efb – Fibrinogen-binding protein in Staphylococcus aureus

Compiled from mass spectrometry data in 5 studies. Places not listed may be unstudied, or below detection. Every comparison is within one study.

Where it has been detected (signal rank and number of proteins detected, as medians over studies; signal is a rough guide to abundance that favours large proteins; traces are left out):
  cultured cells	rank 870 of 1300 (3 studies, 820 to 1200)

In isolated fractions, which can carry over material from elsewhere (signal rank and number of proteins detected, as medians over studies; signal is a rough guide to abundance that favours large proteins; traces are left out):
  cultured cells, culture medium	rank 20 of 950 (2 studies, 5 to 35)

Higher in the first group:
  cells of Staphylococcus aureus USA300 LAC grown in TSB | 16 h vs 3 h of growth | 1.7-fold (n=4)
  Staphylococcus aureus USA300 JE2 cultures in BHI broth | cefazolin (16 µg/mL) vs untreated | 2.2-fold (n=3)